**Proteome of the upper dentate gyrus in sham-operated mouse hippocampus (rows 1–315 of 3466)**

Laser microdissection was used to cut the upper (top) part of the dentate gyrus from hippocampal sections of mice that had a sham operation. The sham animals are the uninjured controls for a controlled cortical impact model of traumatic brain injury. The dentate gyrus holds the granule cells, which receive cortical input and are one of the few sites of adult neurogenesis.

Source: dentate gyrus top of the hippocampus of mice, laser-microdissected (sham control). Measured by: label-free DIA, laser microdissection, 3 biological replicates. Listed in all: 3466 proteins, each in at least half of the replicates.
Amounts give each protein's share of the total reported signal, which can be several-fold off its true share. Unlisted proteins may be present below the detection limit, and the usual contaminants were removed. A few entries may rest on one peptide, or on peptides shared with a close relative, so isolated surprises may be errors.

1. Atp5f1a – ATP synthase F(1) complex subunit alpha, mitochondrial; 1.8%
2. Actg1 – Actin, cytoplasmic 2; 1.8%
3. H4c1 – Histone H4; 1.5%
4. H2bc7/H2bc14/H2bc3/… – Histone H2B type 1-F/J/L; 1.4%
5. H2ac4/H2ac6/H2ac7/… – Histone H2A type 1-B; 1.3%
6. Tuba1a – Tubulin alpha-1A chain; 1.2%
7. Atp1a2 – Sodium/potassium-transporting ATPase subunit alpha-2; 1.1%
8. Atp1a3 – Sodium/potassium-transporting ATPase subunit alpha-3; 0.91%
9. Tuba4a – Tubulin alpha-4A chain; 0.9%
10. Pkm – Pyruvate kinase PKM; 0.81%
11. Dpysl2 – Dihydropyrimidinase-related protein 2; 0.77%
12. Atp5f1b – ATP synthase F(1) complex catalytic subunit beta, mitochondrial; 0.76%
13. Gnao1 – Guanine nucleotide-binding protein G(o) subunit alpha; 0.73%
14. Got2 – Aspartate aminotransferase, mitochondrial; 0.67%
15. Hk1 – Hexokinase-1; 0.64%
16. Gapdh – Glyceraldehyde-3-phosphate dehydrogenase; 0.6%
17. Nsf – Vesicle-fusing ATPase; 0.6%
18. Tubb2a – Tubulin beta-2A chain; 0.6%
19. Eef1a1 – Elongation factor 1-alpha 1; 0.59%
20. Tubb4b – Tubulin beta-4B chain; 0.58%
21. Ckb – Creatine kinase B-type; 0.56%
22. Mdh2 – Malate dehydrogenase, mitochondrial; 0.56%
23. Atp6v1a – V-type proton ATPase catalytic subunit A; 0.56%
24. Slc25a5 – ADP/ATP translocase 2; 0.55%
25. Ppp3ca – Protein phosphatase 3 catalytic subunit alpha; 0.55%
26. Got1 – Aspartate aminotransferase, cytoplasmic; 0.55%
27. Dnm1 – Dynamin-1; 0.53%
28. Hspa8 – Heat shock cognate 71 kDa protein; 0.51%
29. Mdh1 – Malate dehydrogenase, cytoplasmic; 0.5%
30. Ywhaz – 14-3-3 protein zeta/delta; 0.5%
31. Cltc – Clathrin heavy chain 1; 0.49%
32. Tpi1 – Triosephosphate isomerase; 0.48%
33. Crmp1 – Dihydropyrimidinase-related protein 1; 0.47%
34. Ywhag – 14-3-3 protein gamma; 0.47%
35. Mtco2 – Cytochrome c oxidase subunit 2; 0.45%
36. Stxbp1 – Syntaxin-binding protein 1; 0.44%
37. Gpm6a – Neuronal membrane glycoprotein M6-a; 0.4%
38. Basp1 – Brain acid soluble protein 1; 0.4%
39. Aco2 – Aconitate hydratase, mitochondrial; 0.39%
40. Ckmt1 – Creatine kinase U-type, mitochondrial; 0.38%
41. Eno2 – Gamma-enolase; 0.38%
42. Ppia – Peptidyl-prolyl cis-trans isomerase A; 0.38%
43. Sod1 – Superoxide dismutase [Cu-Zn]; 0.36%
44. Ldha – L-lactate dehydrogenase A chain; 0.36%
45. Uqcrc1 – Cytochrome b-c1 complex subunit 1, mitochondrial; 0.36%
46. Aldoa – Fructose-bisphosphate aldolase A; 0.36%
47. Glul – Glutamine synthetase; 0.35%
48. Gnb2 – Guanine nucleotide-binding protein G(I)/G(S)/G(T) subunit beta-2; 0.34%
49. Thy1 – Thy-1 membrane glycoprotein; 0.33%
50. Hspe1 – 10 kDa heat shock protein, mitochondrial; 0.32%
51. Hsp90ab1 – Heat shock protein HSP 90-beta; 0.3%
52. Gnb1 – Guanine nucleotide-binding protein G(I)/G(S)/G(T) subunit beta-1; 0.3%
53. Gstm7 – Glutathione S-transferase Mu 7; 0.29%
54. Pdha1 – Pyruvate dehydrogenase E1 component subunit alpha, somatic form, mitochondrial; 0.29%
55. Ubb/Ubc/Rps27a/… – Polyubiquitin-B; 0.29%
56. Cs – Citrate synthase, mitochondrial; 0.29%
57. Mbp – Myelin basic protein; 0.28%
58. Ywhae – 14-3-3 protein epsilon; 0.28%
59. Rab3a – Ras-related protein Rab-3A; 0.28%
60. Camk2b – Calcium/calmodulin-dependent protein kinase type II subunit beta; 0.27%
61. Syn1 – Synapsin-1; 0.27%
62. Hspd1 – 60 kDa heat shock protein, mitochondrial; 0.27%
63. Ndufs1 – NADH-ubiquinone oxidoreductase 75 kDa subunit, mitochondrial; 0.27%
64. Cox6c – Cytochrome c oxidase subunit 6C; 0.27%
65. Supt6h – Transcription elongation factor SPT6; 0.26%
66. Sptan1 – Spectrin alpha chain, non-erythrocytic 1; 0.26%
67. Ncan – Neurocan core protein; 0.26%
68. Prdx6 – Peroxiredoxin-6; 0.26%
69. Sptbn1 – Spectrin beta chain, non-erythrocytic 1; 0.26%
70. Vamp2 – Vesicle-associated membrane protein 2; 0.25%
71. Tmprss13 – Transmembrane protease serine 13; 0.24%
72. Vdac2 – Non-selective voltage-gated ion channel VDAC2; 0.24%
73. Atp6v1e1 – V-type proton ATPase subunit E 1; 0.24%
74. Atp6v1b2 – V-type proton ATPase subunit B, brain isoform; 0.24%
75. Atp5me – ATP synthase F(0) complex subunit e, mitochondrial; 0.24%
76. Slc25a4 – ADP/ATP translocase 1; 0.24%
77. Prdx5 – Peroxiredoxin-5, mitochondrial; 0.23%
78. Atp1a1 – Sodium/potassium-transporting ATPase subunit alpha-1; 0.23%
79. Prdx2 – Peroxiredoxin-2; 0.23%
80. Cycs – Cytochrome c, somatic; 0.23%
81. Cox6b1 – Cytochrome c oxidase subunit 6B1; 0.23%
82. Nme1 – Nucleoside diphosphate kinase A; 0.22%
83. Ncdn – Neurochondrin; 0.22%
84. Tmsb10 – Thymosin beta-10; 0.21%
85. Dld – Dihydrolipoyl dehydrogenase, mitochondrial; 0.21%
86. Hapln1 – Hyaluronan and proteoglycan link protein 1; 0.21%
87. Glud1 – Glutamate dehydrogenase 1, mitochondrial; 0.21%
88. Slc25a12 – Electrogenic aspartate/glutamate antiporter SLC25A12, mitochondrial; 0.21%
89. Atp1b1 – Sodium/potassium-transporting ATPase subunit beta-1; 0.21%
90. Arf3/Arf1 – ADP-ribosylation factor 3; 0.2%
91. Tubb5 – Tubulin beta-5 chain; 0.2%
92. Aldoc – Fructose-bisphosphate aldolase C; 0.2%
93. Atp5f1c – ATP synthase F(1) complex subunit gamma, mitochondrial; 0.2%
94. Mapk1 – Mitogen-activated protein kinase 1; 0.2%
95. Vdac1 – Non-selective voltage-gated ion channel VDAC1; 0.2%
96. Amph – Amphiphysin; 0.2%
97. Calm1/Calm2/Calm3 – Calmodulin-1; 0.19%
98. H1-3 – Histone H1.3; 0.19%
99. Ywhah – 14-3-3 protein eta; 0.19%
100. Bcan – Brevican core protein; 0.19%
101. Pygm – Glycogen phosphorylase, muscle form; 0.18%
102. Cntn1 – Contactin-1; 0.18%
103. Eno1 – Alpha-enolase; 0.18%
104. Ap2a1 – AP-2 complex subunit alpha-1; 0.18%
105. Ap2b1 – AP-2 complex subunit beta; 0.18%
106. Atp6v0a1 – V-type proton ATPase 116 kDa subunit a 1; 0.18%
107. Pdhb – Pyruvate dehydrogenase E1 component subunit beta, mitochondrial; 0.18%
108. Atp5po – ATP synthase peripheral stalk subunit OSCP, mitochondrial; 0.18%
109. Atp6v0d1 – V-type proton ATPase subunit d 1; 0.18%
110. Sh3gl2 – Endophilin-A1; 0.18%
111. Icam5 – Intercellular adhesion molecule 5; 0.17%
112. Stx1b – Syntaxin-1B; 0.17%
113. Cfl1 – Cofilin-1; 0.17%
114. Slc1a2 – Excitatory amino acid transporter 2; 0.17%
115. Syt1 – Synaptotagmin-1; 0.17%
116. Slc25a22 – Mitochondrial glutamate carrier 1; 0.17%
117. Arpc4 – Actin-related protein 2/3 complex subunit 4; 0.17%
118. Vcp – Transitional endoplasmic reticulum ATPase; 0.17%
119. Dlst – Dihydrolipoyllysine-residue succinyltransferase component of 2-oxoglutarate dehydrogenase complex, mitochondrial; 0.17%
120. Map2 – Microtubule-associated protein 2; 0.17%
121. Cox4i1 – Cytochrome c oxidase subunit 4 isoform 1, mitochondrial; 0.16%
122. Capza2 – F-actin-capping protein subunit alpha-2; 0.16%
123. Capzb – F-actin-capping protein subunit beta; 0.16%
124. Tubb3 – Tubulin beta-3 chain; 0.16%
125. Tkt – Transketolase; 0.16%
126. Ogdh – 2-oxoglutarate dehydrogenase complex component E1; 0.16%
127. Snap91 – Clathrin coat assembly protein AP180; 0.16%
128. Hnrnpk – Heterogeneous nuclear ribonucleoprotein K; 0.16%
129. Ube2n – Ubiquitin-conjugating enzyme E2 N; 0.16%
130. Nav1 – Neuron navigator 1; 0.15%
131. Sucla2 – Succinate--CoA ligase [ADP-forming] subunit beta, mitochondrial; 0.15%
132. Uqcrc2 – Cytochrome b-c1 complex subunit 2, mitochondrial; 0.15%
133. Slc3a2 – Amino acid transporter heavy chain SLC3A2; 0.15%
134. Uqcrb – Cytochrome b-c1 complex subunit 7; 0.15%
135. Dlat – Dihydrolipoyllysine-residue acetyltransferase component of pyruvate dehydrogenase complex, mitochondrial; 0.15%
136. Camkv – CaM kinase-like vesicle-associated protein; 0.15%
137. Sncb – Beta-synuclein; 0.15%
138. Camk2a – Calcium/calmodulin-dependent protein kinase type II subunit alpha; 0.14%
139. Syp – Synaptophysin; 0.14%
140. Arpc3 – Actin-related protein 2/3 complex subunit 3; 0.14%
141. Ran – GTP-binding nuclear protein Ran; 0.14%
142. Rab3c – Ras-related protein Rab-3C; 0.14%
143. Cadm2 – Cell adhesion molecule 2; 0.14%
144. Arpc5 – Actin-related protein 2/3 complex subunit 5; 0.14%
145. Ncam1 – Neural cell adhesion molecule 1; 0.14%
146. Rac1 – Ras-related C3 botulinum toxin substrate 1; 0.14%
147. Rab11b – Ras-related protein Rab-11B; 0.14%
148. Nrgn – Neurogranin; 0.14%
149. Cpne6 – Copine-6; 0.13%
150. Uchl1 – Ubiquitin carboxyl-terminal hydrolase isozyme L1; 0.13%
151. Gfap – Glial fibrillary acidic protein; 0.13%
152. Idh3a – Isocitrate dehydrogenase [NAD] subunit alpha, mitochondrial; 0.13%
153. Pfn2 – Profilin-2; 0.13%
154. Ap2m1 – AP-2 complex subunit mu; 0.13%
155. Gpi – Glucose-6-phosphate isomerase; 0.13%
156. Atp5pb – ATP synthase peripheral stalk subunit b, mitochondrial; 0.13%
157. Wdr1 – WD repeat-containing protein 1; 0.13%
158. Pgk1 – Phosphoglycerate kinase 1; 0.13%
159. Tnr – Tenascin-R; 0.13%
160. Atp5pd – ATP synthase peripheral stalk subunit d, mitochondrial; 0.13%
161. Nipsnap1 – Protein NipSnap homolog 1; 0.13%
162. Atp2a2 – Sarcoplasmic/endoplasmic reticulum calcium ATPase 2; 0.13%
163. Actr3 – Actin-related protein 3; 0.13%
164. Map1a – Microtubule-associated protein 1A; 0.13%
165. Plp1 – Myelin proteolipid protein; 0.13%
166. Ndufv1 – NADH dehydrogenase [ubiquinone] flavoprotein 1, mitochondrial; 0.12%
167. Prdx1 – Peroxiredoxin-1; 0.12%
168. Hsp90aa1 – Heat shock protein HSP 90-alpha; 0.12%
169. Ina – Alpha-internexin; 0.12%
170. Sfpq – Splicing factor, proline- and glutamine-rich; 0.12%
171. Ca2 – Carbonic anhydrase 2; 0.12%
172. Atp2b2 – Plasma membrane calcium-transporting ATPase 2; 0.12%
173. Syngap1 – Ras/Rap GTPase-activating protein SynGAP; 0.12%
174. Uqcrfs1 – Cytochrome b-c1 complex subunit Rieske, mitochondrial; 0.12%
175. Ptprz1 – Receptor-type tyrosine-protein phosphatase zeta; 0.12%
176. Tpm3 – Tropomyosin alpha-3 chain; 0.12%
177. Ppp2r1a – Serine/threonine-protein phosphatase 2A 65 kDa regulatory subunit A alpha isoform; 0.12%
178. Hnrnpa2b1 – Heterogeneous nuclear ribonucleoproteins A2/B1; 0.12%
179. Arpc1a – Actin-related protein 2/3 complex subunit 1A; 0.12%
180. Coro1a – Coronin-1A; 0.12%
181. Stip1 – Stress-induced-phosphoprotein 1; 0.11%
182. Sv2a – Synaptic vesicle glycoprotein 2A; 0.11%
183. Ddah1 – N(G),N(G)-dimethylarginine dimethylaminohydrolase 1; 0.11%
184. Ldhb – L-lactate dehydrogenase B chain; 0.11%
185. Septin5 – Septin-5; 0.11%
186. Ap2a2 – AP-2 complex subunit alpha-2; 0.11%
187. Lsamp – Limbic system-associated membrane protein; 0.11%
188. Park7 – Parkinson disease protein 7 homolog; 0.11%
189. Ndufs3 – NADH dehydrogenase [ubiquinone] iron-sulfur protein 3, mitochondrial; 0.11%
190. Setx – Probable helicase senataxin; 0.11%
191. Uba1 – Ubiquitin-like modifier-activating enzyme 1; 0.11%
192. Ywhab – 14-3-3 protein beta/alpha; 0.11%
193. Pfkl – ATP-dependent 6-phosphofructokinase, liver type; 0.11%
194. Omg – Oligodendrocyte-myelin glycoprotein; 0.11%
195. Map1b – Microtubule-associated protein 1B; 0.1%
196. Tagln3 – Transgelin-3; 0.1%
197. Immt – MICOS complex subunit Mic60; 0.1%
198. Pacsin1 – Protein kinase C and casein kinase substrate in neurons protein 1; 0.1%
199. Rabl3 – Rab-like protein 3; 0.1%
200. Nckap1 – Nck-associated protein 1; 0.1%
201. Gdi2 – Rab GDP dissociation inhibitor beta; 0.1%
202. Arf5 – ADP-ribosylation factor 5; 0.1%
203. Rps9 – Small ribosomal subunit protein uS4; 0.1%
204. Ap2s1 – AP-2 complex subunit sigma; 0.1%
205. Nefl – Neurofilament light polypeptide; 0.1%
206. Hpca – Neuron-specific calcium-binding protein hippocalcin; 0.1%
207. Synj1 – Synaptojanin-1; 0.1%
208. Fabp3 – Fatty acid-binding protein, heart; 0.1%
209. Vps35 – Vacuolar protein sorting-associated protein 35; 0.098%
210. Cadps – Calcium-dependent secretion activator 1; 0.097%
211. Gpd2 – Glycerol-3-phosphate dehydrogenase, mitochondrial; 0.097%
212. Srsf2 – Serine/arginine-rich splicing factor 2; 0.096%
213. Ndufs2 – NADH dehydrogenase [ubiquinone] iron-sulfur protein 2, mitochondrial; 0.095%
214. Cox7a2 – Cytochrome c oxidase subunit 7A2, mitochondrial; 0.095%
215. Cotl1 – Coactosin-like protein; 0.095%
216. Syngr1 – Synaptogyrin-1; 0.095%
217. Ywhaq – 14-3-3 protein theta; 0.094%
218. Pebp1 – Phosphatidylethanolamine-binding protein 1; 0.093%
219. Ube2v1 – Ubiquitin-conjugating enzyme E2 variant 1; 0.093%
220. Phf20l1 – PHD finger protein 20-like protein 1; 0.093%
221. Rps3 – Small ribosomal subunit protein uS3; 0.092%
222. Fabp5 – Fatty acid-binding protein 5; 0.091%
223. Rps4x – Small ribosomal subunit protein eS4; 0.091%
224. Clta – Clathrin light chain A; 0.09%
225. Atp5f1e – ATP synthase F(1) complex subunit epsilon, mitochondrial; 0.09%
226. Nfasc – Neurofascin; 0.09%
227. Tubb2b – Tubulin beta-2B chain; 0.089%
228. Asap2 – Arf-GAP with SH3 domain, ANK repeat and PH domain-containing protein 2; 0.089%
229. Abat – 4-aminobutyrate aminotransferase, mitochondrial; 0.089%
230. Pygb – Glycogen phosphorylase, brain form; 0.088%
231. Phb2 – Prohibitin-2; 0.088%
232. Ndufa10 – NADH dehydrogenase [ubiquinone] 1 alpha subcomplex subunit 10, mitochondrial; 0.087%
233. Ndufa13 – NADH dehydrogenase [ubiquinone] 1 alpha subcomplex subunit 13; 0.086%
234. Syt5 – Synaptotagmin-5; 0.086%
235. Rbmx – RNA-binding motif protein, X chromosome; 0.086%
236. Hspa5 – Endoplasmic reticulum chaperone BiP; 0.086%
237. Srsf3 – Serine/arginine-rich splicing factor 3; 0.086%
238. Atp2b1 – Plasma membrane calcium-transporting ATPase 1; 0.085%
239. Slc17a7 – Vesicular glutamate transporter 1; 0.085%
240. Mtch2 – Mitochondrial carrier homolog 2; 0.085%
241. Pdia3 – Protein disulfide-isomerase A3; 0.084%
242. Dnm1l – Dynamin-1-like protein; 0.084%
243. Rap1a – Ras-related protein Rap-1A; 0.084%
244. Pcp4 – Calmodulin regulator protein PCP4; 0.083%
245. Eif4a1 – Eukaryotic initiation factor 4A-I; 0.083%
246. Rpl27a – Large ribosomal subunit protein uL15; 0.083%
247. Rab6b – Ras-related protein Rab-6B; 0.083%
248. Cyfip1 – Cytoplasmic FMR1-interacting protein 1; 0.082%
249. Pdhx – Pyruvate dehydrogenase protein X component, mitochondrial; 0.082%
250. Ndrg2 – Protein NDRG2; 0.081%
251. Lin7a – Protein lin-7 homolog A; 0.081%
252. Npepps – Puromycin-sensitive aminopeptidase; 0.08%
253. Hnrnpu – Heterogeneous nuclear ribonucleoprotein U; 0.08%
254. Fxyd7 – FXYD domain-containing ion transport regulator 7; 0.08%
255. Gria2 – Glutamate receptor 2; 0.079%
256. Add2 – Beta-adducin; 0.079%
257. Rps13 – Small ribosomal subunit protein uS15; 0.079%
258. Palm – Paralemmin-1; 0.079%
259. Hspa9 – Stress-70 protein, mitochondrial; 0.078%
260. Sfxn3 – Sideroflexin-3; 0.078%
261. Pdxp – Chronophin; 0.077%
262. Eef2 – Elongation factor 2; 0.077%
263. Sod2 – Superoxide dismutase [Mn], mitochondrial; 0.077%
264. Rpl8 – Large ribosomal subunit protein uL2; 0.077%
265. Pgm2l1 – Glucose 1,6-bisphosphate synthase; 0.076%
266. Wasf1 – Actin-binding protein WASF1; 0.076%
267. Ndufb3 – NADH dehydrogenase [ubiquinone] 1 beta subcomplex subunit 3; 0.076%
268. Macroh2a1 – Core histone macro-H2A.1; 0.076%
269. Glo1 – Lactoylglutathione lyase; 0.075%
270. Vsnl1 – Visinin-like protein 1; 0.075%
271. Suclg1 – Succinate--CoA ligase [ADP/GDP-forming] subunit alpha, mitochondrial; 0.075%
272. Ntm – Neurotrimin; 0.075%
273. Septin7 – Septin-7; 0.074%
274. Pgrmc1 – Membrane-associated progesterone receptor component 1; 0.074%
275. Tufm – Elongation factor Tu, mitochondrial; 0.073%
276. Epb41l1 – Band 4.1-like protein 1; 0.073%
277. Plcb1 – 1-phosphatidylinositol 4,5-bisphosphate phosphodiesterase beta-1; 0.072%
278. Ppp2cb – Serine/threonine-protein phosphatase 2A catalytic subunit beta isoform; 0.072%
279. H2az1/H2az2 – Histone H2A.Z; 0.072%
280. Cbr1 – Carbonyl reductase [NADPH] 1; 0.072%
281. Ndufc2 – NADH dehydrogenase [ubiquinone] 1 subunit C2; 0.071%
282. Ndufb11 – NADH dehydrogenase [ubiquinone] 1 beta subcomplex subunit 11, mitochondrial; 0.071%
283. Pgam1 – Phosphoglycerate mutase 1; 0.071%
284. Phb1 – Prohibitin 1; 0.071%
285. Sdha – Succinate dehydrogenase [ubiquinone] flavoprotein subunit, mitochondrial; 0.07%
286. Psma1 – Proteasome subunit alpha type-1; 0.07%
287. Uqcrq – Cytochrome b-c1 complex subunit 8; 0.07%
288. Dlg3 – Disks large homolog 3; 0.07%
289. Kmt2a – Histone-lysine N-methyltransferase 2A; 0.069%
290. Prdx3 – Thioredoxin-dependent peroxide reductase, mitochondrial; 0.069%
291. Map6 – Microtubule-associated protein 6; 0.069%
292. Hspa12a – Heat shock 70 kDa protein 12A; 0.068%
293. Samm50 – Sorting and assembly machinery component 50 homolog; 0.068%
294. Syn2 – Synapsin-2; 0.068%
295. Ddx21 – Nucleolar RNA helicase 2; 0.067%
296. Cltb – Clathrin light chain B; 0.067%
297. Snap25 – Synaptosomal-associated protein 25; 0.067%
298. Pcbp1 – Poly(rC)-binding protein 1; 0.067%
299. Atp5pf – ATP synthase peripheral stalk subunit F6, mitochondrial; 0.066%
300. Add1 – Alpha-adducin; 0.066%
301. Srsf1 – Serine/arginine-rich splicing factor 1; 0.066%
302. Ahcyl2 – Putative adenosylhomocysteinase 3; 0.064%
303. Dnm2 – Dynamin-2; 0.064%
304. Rab3b – Ras-related protein Rab-3B; 0.064%
305. Dync1h1 – Cytoplasmic dynein 1 heavy chain 1; 0.063%
306. Cct8 – T-complex protein 1 subunit theta; 0.063%
307. Rab7a – Ras-related protein Rab-7a; 0.063%
308. Sh3bgrl3 – SH3 domain-binding glutamic acid-rich-like protein 3; 0.063%
309. Gstm1 – Glutathione S-transferase Mu 1; 0.063%
310. Arpc5l – Actin-related protein 2/3 complex subunit 5-like protein; 0.063%
311. Sdhb – Succinate dehydrogenase [ubiquinone] iron-sulfur subunit, mitochondrial; 0.063%
312. Calr – Calreticulin; 0.063%
313. H1-4 – Histone H1.4; 0.063%
314. Pfkm – ATP-dependent 6-phosphofructokinase, muscle type; 0.062%
315. Atp6v1h – V-type proton ATPase subunit H; 0.062%

The most abundant proteins are those typical of brain tissue: Na+/K+-ATPase alpha-2 and alpha-3, tubulins, brain creatine kinase, gamma-enolase, the G-protein subunit Go-alpha, and synaptic machinery such as dynamin-1, NSF and Munc18-1 (Stxbp1). Astrocyte glutamine synthetase and mitochondrial energy enzymes are also prominent.